## Chlorocebus sabaeus RSL24D1 (Ribosomal L24 domain containing 1)

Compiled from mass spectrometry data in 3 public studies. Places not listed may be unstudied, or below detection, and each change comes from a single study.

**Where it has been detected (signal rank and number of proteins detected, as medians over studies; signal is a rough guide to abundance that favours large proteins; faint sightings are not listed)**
- COS-7 cells: no. 2300 of 7900 (1 study)
- Vero E6 cells (Chlorocebus sabaeus with Severe acute respiratory syndrome coronavirus 2): no. 2300 of 5200 (2 studies, 1800 to 2900)
- Vero E6 cells: no. 2400 of 5100 (2 studies, 1900 to 3000)